**SM 40:2**

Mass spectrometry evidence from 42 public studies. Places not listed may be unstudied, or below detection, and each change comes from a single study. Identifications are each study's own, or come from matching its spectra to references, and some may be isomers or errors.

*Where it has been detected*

• blood plasma (Homo sapiens) — 10 studies
• blood serum (Homo sapiens) — 4 studies
• blood plasma (Mus musculus) — 4 studies
• retina (Mus musculus) — 3 studies
• sciatic nerve (Mus musculus) — 3 studies
• Huh-7 Lok cells (Homo sapiens) — 2 studies
• kidney (Mus musculus) — 2 studies
• right ventricle (Ovis aries) — 2 studies
• eggs (Aedes albopictus) — 1 study
• blood plasma (Canis lupus familiaris) — 1 study
• Huh7 cells (Homo sapiens) — 1 study
• subcutaneous adipose tissue (Homo sapiens) — 1 study
• GSC 8-11 cells (Homo sapiens) — 1 study
• pancreatic cyst fluid (Homo sapiens) — 1 study
• skeletal muscle (Homo sapiens) — 1 study
• muscle (Homo sapiens) — 1 study
• Th17 cells (Homo sapiens) — 1 study
• prostate (Homo sapiens) — 1 study
• umbilical cord blood plasma (Homo sapiens) — 1 study
• cord blood plasma (Homo sapiens) — 1 study
• adipose stem cells (Homo sapiens) — 1 study
• Hep3B cells (Homo sapiens) — 1 study
• glioblastoma stem cells (Homo sapiens) — 1 study
• dorsal root ganglion (Mus musculus) — 1 study
• skeletal muscle (Mus musculus) — 1 study
• lung airways (Mus musculus) — 1 study
• choroid/RPE (Mus musculus) — 1 study
• blood plasma (Rattus norvegicus) — 1 study
• supraspinatus muscle (Rattus norvegicus) — 1 study
• distal colon (Rattus norvegicus) — 1 study
• colon (Rattus norvegicus) — 1 study
• intestinal neoplasm (Rattus norvegicus) — 1 study

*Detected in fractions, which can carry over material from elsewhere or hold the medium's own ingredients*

• blood plasma, lipoprotein fractions (Mus musculus) — 1 study

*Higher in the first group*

• pansteatitis vs healthy, in males, in adipose tissue of wild-caught male Mozambique tilapia from Loskop Dam: 2.1-fold (n=9)
• high-fat diet vs control diet, at 16 weeks, in blood plasma of male C57BL/6 mice: 2.1-fold (n=10)
• high-fat diet vs control diet, at 24 weeks, in blood plasma of male C57BL/6 mice: 1.5-fold (n=8)

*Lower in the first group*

• db/db diabetic vs db/m control, in blood plasma of mice: 2.6-fold (n=5)
• tumor vs no tumor, without fish oil, in distal colon of rats: 2.5-fold (n=3)
• CMPD1 (25 µM, 14 days) persister cells vs untreated parent cells, in human RKI1 patient-derived glioblastoma stem cells: 5.3-fold (n=3)